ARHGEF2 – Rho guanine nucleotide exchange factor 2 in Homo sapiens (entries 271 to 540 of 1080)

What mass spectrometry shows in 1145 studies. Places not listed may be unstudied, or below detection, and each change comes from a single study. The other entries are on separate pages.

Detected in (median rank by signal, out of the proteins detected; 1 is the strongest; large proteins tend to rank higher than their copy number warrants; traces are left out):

• spleen — #1000 of 3200 (1 study)
• HaCaT cells — #1500 of 7100 (4 studies, 1100 to 2700)
• KYSE-270 cells — #1600 of 8300 (1 study)
• H226 cells — #1000 of 3100 (1 study)
• induced pluripotent stem cells — #1600 of 7500 (16 studies, middle half 1200 to 2000)
• SW620 cells — #1500 of 6800 (3 studies, 1300 to 1800)
• AsPC-1 cells — #1100 of 4000 (3 studies, 1000 to 1600)
• olfactory neuroepithelial cells — #980 of 2900 (1 study)
• myotubes — #910 of 2500 (3 studies, 520 to 1600)
• dermal microvascular endothelial cells — #1500 of 6700 (2 studies, 1300 to 1700)
• Huh7 cells (Homo sapiens with Severe acute respiratory syndrome coronavirus 2) — #1600 of 7600 (1 study)
• induced neurons — #1600 of 7600 (3 studies, 1500 to 1700)
• SNU-423 cells — #1500 of 6600 (1 study)
• iPS cells — #1100 of 3800 (4 studies, 790 to 2100)
• neural stem cells — #1700 of 8400 (2 studies, 1500 to 1900)
• midbrain organoids — #1500 of 6300 (1 study)
• Ishikawa cells — #1300 of 5400 (2 studies, 730 to 2000)
• SK-N-BE(2) cells (Homo sapiens with Human alphaherpesvirus 3) — #1400 of 5600 (1 study)
• breast tumor — #1300 of 4600 (5 studies, 970 to 2200)
• blood platelets — #1100 of 3700 (2 studies, 1000 to 1200)
• cholangiocytes — #1600 of 7500 (1 study)
• Huh7 cells — #1600 of 7400 (9 studies, middle half 1300 to 2900)
• brain — #1200 of 4500 (4 studies, 1100 to 1600)
• HUVEC-CS cells — #1400 of 5900 (1 study)
• 3D bone model — #1100 of 3300 (1 study)
• bronchoalveolar lavage fluid — #1300 of 4600 (1 study)
• skull — #1200 of 4200 (2 studies, 1000 to 1400)
• ALL-SIL cells — #1100 of 3300 (1 study)
• MCF10A cells — #1400 of 6000 (8 studies, middle half 1200 to 1900)
• CD4+CCR6+ T cells — #1300 of 5000 (1 study)
• KURAMOCHI cells — #1300 of 5100 (1 study)
• RH36 cells — #1200 of 4300 (1 study)
• SK-MEL-239 cells — #1300 of 4700 (1 study)
• NT2-D1 cells — #1300 of 4800 (1 study)
• placenta barrier model — #1600 of 7000 (1 study)
• RPE1 cells — #1200 of 3800 (4 studies, 1100 to 2300)
• synovial membrane — #1600 of 7000 (1 study)
• iPSC-derived neuronal cells — #1700 of 7600 (1 study)
• tumor pericytes — #1500 of 5600 (1 study)
• ovarian clear cell carcinoma cells — #1500 of 6100 (1 study)
• 293T cells (Homo sapiens with Severe acute respiratory syndrome coronavirus 2) — #1700 of 7600 (1 study)
• valve interstitial cells — #1700 of 7600 (1 study)
• SeAx cells — #1200 of 3500 (1 study)
• Merkel cell carcinoma xenograft tumor (Homo sapiens with Mus musculus) — #2000 of 11000 (1 study)
• bone marrow mesenchymal progenitor cells — #1200 of 3500 (1 study)
• NCI-H1975 cells — #1500 of 5500 (2 studies, 1200 to 1700)
• chronic lymphocytic leukemia cells — #1200 of 3800 (3 studies, 700 to 1500)
• CD4+ CAR-T cells — #1400 of 5100 (1 study)
• bone marrow stromal stem cells — #1200 of 3700 (1 study)
• dermal fibroblasts — #1500 of 5700 (9 studies, middle half 1400 to 1800)
• glioblastoma cells — #1400 of 5000 (6 studies, 950 to 2400)
• white matter — #1200 of 3600 (3 studies, 510 to 1600)
• HD-MB03 cells — #1300 of 4300 (2 studies, 920 to 1700)
• NT2 cells — #1600 of 6100 (2 studies, 1200 to 1900)
• NCI-H838 cells — #1100 of 3100 (1 study)
• astrocytes (Homo sapiens with Severe acute respiratory syndrome coronavirus 2) — #1500 of 5600 (1 study)
• intestinal epithelial cell monolayers — #1500 of 5500 (1 study)
• fibroblasts (Homo sapiens with Human betaherpesvirus 5) — #1700 of 6900 (1 study)
• bronchial epithelial cells (Homo sapiens with Severe acute respiratory syndrome coronavirus 2) — #1500 of 5400 (1 study)
• induced regulatory T cells — #1200 of 3500 (1 study)
• H460 cells — #1400 of 4800 (2 studies, 1200 to 1600)
• CD8+ CAR-T cells — #1600 of 6400 (1 study)
• DAOY cells — #1600 of 5900 (2 studies, 1200 to 2000)
• intrahepatic cholangiocarcinoma cell lines — #1100 of 2700 (1 study)
• medulloblastoma tumor — #1900 of 8300 (1 study)
• Caco-2 cells — #1700 of 6800 (3 studies, 1400 to 2400)
• SH-SY5Y cells — #1700 of 7100 (15 studies, middle half 1200 to 2200)
• monocyte-derived macrophages — #1300 of 3900 (10 studies, middle half 1200 to 1400)
• iPSC-derived cardiomyocyte differentiation culture — #1400 of 4400 (1 study)
• HFF-1 cells (Homo sapiens with Human betaherpesvirus 5) — #1500 of 5100 (1 study)
• HT-29 cells — #1900 of 8300 (4 studies, 770 to 2500)
• cortical plate — #1100 of 2600 (1 study)
• CD4+ T cells — #1800 of 7700 (3 studies, 1600 to 1900)
• KM12C cells — #1700 of 6800 (1 study)
• OMM2.3 cells — #1200 of 3300 (1 study)
• pluripotent stem cells — #1600 of 5600 (1 study)
• T24 cells — #1600 of 5700 (3 studies, 1300 to 2200)
• Ewing sarcoma cells — #1800 of 7300 (1 study)
• synovial fibroblasts — #1400 of 4100 (2 studies, 1300 to 1400)
• T47D cells — #1500 of 5200 (6 studies, 1000 to 1900)
• Tig120 fibroblasts — #1200 of 3500 (1 study)
• CD3+ T cells — #1200 of 3100 (1 study)
• iPSC-derived cardiomyocytes — #1700 of 6200 (5 studies, 1300 to 3800)
• occipital cortex — #1300 of 3800 (1 study)
• bladder cancer cell lines — #1500 of 4900 (1 study)
• Flp-In T-REx 293 cells — #1900 of 8300 (1 study)
• LN-229 cells — #1100 of 2900 (1 study)
• circulating osteoprogenitor cells — #1100 of 2900 (1 study)
• CD8+ T cells — #1200 of 2900 (1 study)
• colon organoids — #1600 of 5400 (2 studies, 1500 to 1600)
• T-REx-293 cells — #1800 of 7100 (2 studies, 1600 to 2000)
• JHOC-5 cells — #1800 of 6900 (2 studies, 1500 to 2000)
• HCC38 cells — #670 of 960 (1 study)
• naive T cells — #1600 of 5400 (1 study)
• lymphoma cell lines — #2100 of 9100 (1 study)
• HUVEC — #1700 of 6300 (6 studies, 1400 to 2700)
• SK-BR-3 cells — #1600 of 5700 (2 studies, 1000 to 2300)
• SK-N-BE(2) cells — #1800 of 6600 (2 studies, 1500 to 2100)
• iPSC-derived macrophages — #1500 of 4500 (4 studies, 1300 to 1600)
• GP2d cells — #1700 of 6200 (1 study)
• NCI-H23 cells — #1600 of 5400 (2 studies, 1100 to 2200)
• astrocytes (Homo sapiens with Human immunodeficiency virus 1 with Severe acute respiratory syndrome coronavirus 2) — #1700 of 5600 (1 study)
• 293T cells — #1600 of 5400 (2 studies, 1600 to 1700)
• umbilical vein endothelial cells — #1700 of 5600 (4 studies, 970 to 2000)
• glioblastoma tumor — #1300 of 3100 (1 study)
• lung — #1700 of 5800 (5 studies, 800 to 2200)
• MFM223 and MDA-MB-231 cells — #1900 of 6900 (1 study)
• WaGa cells (Homo sapiens with Merkel cell polyomavirus) — #1500 of 4200 (1 study)
• cartilage chondrocytes — #1300 of 3100 (1 study)
• double-positive cells — #1700 of 5800 (1 study)
• intestine — #1200 of 2600 (1 study)
• pancreatic neuroendocrine neoplasm — #1900 of 7000 (1 study)
• hCMEC/D3 cells — #1700 of 5500 (2 studies, 910 to 2500)
• T cells — #1500 of 4200 (6 studies, 760 to 1700)
• gastric tumor tissue — #890 of 1500 (1 study)
• conventional CD4+ T cells — #1300 of 3000 (1 study)
• limbal epithelial stem cells — #1500 of 4100 (1 study)
• microglia — #2000 of 7200 (1 study)
• Patu-T cells — #1200 of 2800 (1 study)
• HFF-1 cells — #1600 of 4700 (4 studies, 1400 to 1800)
• thymus — #1300 of 3100 (1 study)
• intervertebral disc — #880 of 1400 (1 study)
• memory T cells — #1800 of 5500 (1 study)
• temporal lobe — #1400 of 3800 (1 study)
• hematopoietic stem cells — #1400 of 3500 (1 study)
• SNU-387 cells — #1900 of 6300 (2 studies, 1700 to 2000)
• skin-derived mast cells — #1500 of 4100 (1 study)
• C-28/I2 cells — #1500 of 3800 (1 study)
• PeTa cells — #1400 of 3700 (1 study)
• OECM-1 cells — #1900 of 6700 (1 study)
• SW1463 cells — #2200 of 8600 (1 study)
• IMR-32 cells — #1300 of 3200 (1 study)
• KM12 cells — #1800 of 5500 (2 studies, 1600 to 1900)
• bronchial epithelial cells (Homo sapiens with Severe acute respiratory syndrome-related coronavirus) — #1800 of 5400 (1 study)
• femoral artery — #1400 of 3600 (1 study)
• HEK293 cells — #1900 of 6000 (44 studies, middle half 1600 to 2500)
• pancreatic stroma — #1800 of 5300 (1 study)
• U2OS cells — #1700 of 5200 (18 studies, middle half 1400 to 2100)
• liver endothelial cells — #2200 of 8400 (1 study)
• low-grade serous ovarian carcinoma cell lines — #1800 of 5500 (1 study)
• aortic endothelial cells — #1900 of 6100 (2 studies, 1300 to 2600)
• regulatory T cells — #1400 of 3100 (1 study)
• SK-N-SH cells (Homo sapiens with Severe acute respiratory syndrome coronavirus 2) — #1700 of 4600 (1 study)
• RPTEC/TERT1 cells — #1400 of 3300 (2 studies, 1300 to 1500)
• temporal artery — #1600 of 4200 (1 study)
• PNT1A cells — #1800 of 5300 (1 study)
• occipital artery — #1600 of 4200 (1 study)
• tonsil — #1700 of 5000 (1 study)
• bone marrow mesenchymal stem cells — #1800 of 5500 (2 studies, 1300 to 2400)
• LN-18 cells — #1200 of 2300 (1 study)
• dental pulp stem cells — #1600 of 4400 (1 study)
• middle temporal gyrus — #1400 of 3200 (1 study)
• aortic smooth muscle cells — #1800 of 5300 (1 study)
• platelets — #1400 of 3100 (5 studies, 1000 to 1400)
• endothelial colony forming cells — #2300 of 8300 (1 study)
• alveoli — #940 of 1400 (1 study)
• jejunal enteroids — #2100 of 6700 (1 study)
• EA.hy926 cells — #2200 of 7900 (2 studies, 2200 to 2300)
• MIA PaCa-2 cells — #1900 of 5600 (10 studies, middle half 1400 to 2100)
• SW480 and SW620 cells — #1500 of 3700 (1 study)
• adipocytes — #1600 of 3700 (2 studies, 810 to 2300)
• Purkinje cells — #1500 of 3400 (1 study)
• cytotrophoblast progenitor cells — #1400 of 2900 (1 study)
• sensorimotor cortex — #1500 of 3200 (1 study)
• motor cortex — #1400 of 3000 (1 study)
• pancreatic tumor — #2300 of 8200 (2 studies)
• C1R cells — #1200 of 2200 (1 study)
• bone marrow reticulocytes — #1100 of 1700 (1 study)
• neurons — #2000 of 5800 (1 study)
• HPNE cells — #1800 of 4900 (1 study)
• HPB-ALL cells — #1500 of 3200 (1 study)
• HFF-1 cells (Homo sapiens with Monkeypox virus) — #1400 of 3000 (1 study)
• patient-derived tumoroids — #2100 of 6600 (1 study)
• A2780 cells — #2200 of 7300 (3 studies, 2200 to 2900)
• head and neck squamous cell carcinoma tumor — #2500 of 9200 (1 study)
• SK-N-SH cells (Homo sapiens with Japanese encephalitis virus) — #1500 of 3200 (1 study)
• SGBS preadipocytes — #1300 of 2600 (1 study)
• meibomian gland carcinoma cells — #1600 of 3800 (1 study)
• amygdala — #1100 of 1700 (1 study)
• Panc-1 cells — #2100 of 6600 (5 studies, 1400 to 2900)
• bronchial epithelial cells — #2000 of 5500 (1 study)
• gingival crevicular fluid (Homo sapiens with microbial community) — #1300 of 2500 (1 study)
• lung tumor — #1800 of 4700 (5 studies, 1500 to 2700)
• gastric cancer cell lines — #2300 of 7500 (1 study)
• Calu-3 cells — #2300 of 7400 (2 studies, 2200 to 2400)
• BT-474 cells — #2000 of 5600 (3 studies, 1900 to 3900)
• adipose-derived stem cells — #1500 of 3100 (1 study)
• Panc 10.05 cells — #2000 of 5500 (1 study)
• ovarian carcinoma — #1800 of 4400 (1 study)
• colorectal tumor — #2100 of 6100 (3 studies, 1900 to 2500)
• cervical squamous cell carcinoma cells — #2100 of 6300 (1 study)
• lung adenocarcinoma cells — #2300 of 7100 (2 studies, 780 to 3800)
• monocyte-derived dendritic cells — #1200 of 2100 (1 study)
• skin — #1800 of 4700 (3 studies, 1300 to 3400)
• thoracic aorta — #2200 of 6800 (1 study)
• podocytes — #1400 of 2700 (2 studies, 1200 to 1600)
• melanoma tumor — #1400 of 2700 (1 study)
• pericytes — #2200 of 6500 (1 study)
• pericytes (Homo sapiens with Human immunodeficiency virus 1 with Severe acute respiratory syndrome coronavirus 2) — #2200 of 6500 (1 study)
• ovarian tumor — #2300 of 7300 (3 studies, 1100 to 2400)
• lung alveoli — #1100 of 1700 (1 study)
• brain endothelial cells — #2500 of 8500 (1 study)
• SiHa cells (Homo sapiens with Human papillomavirus type 16) — #1700 of 3900 (1 study)
• frontal lobe — #1500 of 3000 (1 study)
• HEK293A cells — #1800 of 4400 (1 study)
• parietal cortex — #1700 of 3700 (1 study)
• NCI-H1568 cells — #2300 of 7200 (1 study)
• BT-20 cells — #2100 of 6000 (2 studies, 1800 to 2500)
• foreskin fibroblasts — #1500 of 3000 (3 studies, 470 to 1800)
• gastric tumor stroma — #1100 of 1500 (1 study)
• HMy2.C1R cells — #2400 of 7700 (1 study)
• U251 cells — #2000 of 5400 (3 studies, 1500 to 2100)
• Calu-3 cells (Homo sapiens with Severe acute respiratory syndrome coronavirus 2) — #2400 of 7400 (4 studies, 2100 to 2800)
• KM12SM cells — #2300 of 6700 (1 study)
• SK-N-SH cells (Homo sapiens with West Nile virus) — #1600 of 3200 (1 study)
• carotid atherosclerotic plaque — #1800 of 4400 (1 study)
• pancreatic stellate cells — #1800 of 4200 (1 study)
• cardiac endothelial cells — #2500 of 8400 (1 study)
• neural progenitor cells — #2400 of 7300 (3 studies, 1700 to 4400)
• HEK293T cells — #2100 of 5600 (38 studies, middle half 1600 to 2600)
• LS1034 cells — #2500 of 7900 (1 study)
• breast — #2300 of 6600 (2 studies, 1100 to 3500)
• pericytes (Homo sapiens with Severe acute respiratory syndrome coronavirus 2) — #2300 of 6500 (1 study)
• colon — #1900 of 4400 (5 studies, 560 to 3100)
• ERα-CALUX cells — #1900 of 4700 (1 study)
• pancreatic duct-like organoids — #2000 of 5200 (2 studies, 1300 to 2700)
• ARPE-19 cells — #2300 of 6600 (2 studies, 1500 to 3100)
• gingival fibroblasts (Homo sapiens with Human alphaherpesvirus 1) — #2000 of 5200 (1 study)
• cerebral organoids — #2200 of 6100 (7 studies, 1800 to 4200)
• LNCaP-abl cells — #1200 of 1900 (1 study)
• lung endothelial cells — #2600 of 8500 (1 study)
• SW480 cells — #2400 of 6900 (7 studies, 1300 to 2900)
• keratinocytes — #1800 of 4200 (5 studies, 1700 to 2100)
• N/TERT keratinocytes — #2000 of 4700 (1 study)
• SUP-T1 cells — #1600 of 3100 (1 study)
• ChiPS4 cells — #1800 of 3900 (1 study)
• HCT116 cells — #2200 of 5800 (27 studies, middle half 1700 to 2600)
• kidney endothelial cells — #2700 of 8500 (1 study)
• lung microvascular endothelial cells — #2000 of 4600 (1 study)
• DLD-1 cells — #2400 of 6600 (5 studies, 1400 to 3400)
• HMC3 cells — #2600 of 8100 (2 studies, 2100 to 3100)
• A549-hACE2 cells (Homo sapiens with Severe acute respiratory syndrome coronavirus 2) — #2400 of 6700 (1 study)
• HPAC cells — #2300 of 6100 (1 study)
• high-grade glioma — #1700 of 3500 (2 studies, 1600 to 1900)
• A549-hACE2 cells — #2400 of 6700 (1 study)
• pancreatic cancer cells — #2300 of 6300 (3 studies, 1400 to 2800)
• NIH:OVCAR-3 cells — #2100 of 4900 (1 study)
• esophagus — #2300 of 5900 (2 studies, 1900 to 2600)
• tear fluid — #1700 of 3200 (2 studies, 1300 to 2100)
• MNT-1 cells — #2200 of 5800 (2 studies, 1800 to 2700)
• diffuse intrinsic pontine glioma cells — #1500 of 2600 (1 study)
• skeletal muscle myotubes — #1700 of 3400 (2 studies, 1200 to 2300)
• MCF-7 cells — #2500 of 7000 (14 studies, middle half 2100 to 3200)
• articular chondrocytes — #2600 of 7200 (1 study)
• MRC-5 cells — #1800 of 3500 (1 study)
• iPSC-derived astrocytes — #2500 of 6800 (4 studies, 1800 to 4300)
• iPSC-derived neurons — #2500 of 6800 (6 studies, 800 to 4100)
• UMRC-2 cells — #1500 of 2400 (1 study)
• HBEC3-KT cells — #2100 of 4600 (1 study)
• adipose tissue mast cells — #1700 of 3000 (1 study)
• EGI-1 cells — #2300 of 5800 (1 study)
• blood outgrowth endothelial cells — #2800 of 8300 (1 study)
• SKOV3-IP1 cells — #2400 of 6300 (1 study)
• low-grade serous ovarian cancer cells — #1800 of 3400 (1 study)
• iPSC-derived midbrain progenitor cells — #2500 of 6700 (1 study)
• cerebellum — #1900 of 3700 (3 studies, 1400 to 2400)
• frontal cortex — #1900 of 3900 (4 studies, 450 to 2400)
• QBI-293 cells — #2600 of 7000 (1 study)
• telencephalic organoids — #2400 of 5900 (1 study)
• OVCAR-3 cells — #2900 of 8700 (2 studies, 2600 to 3200)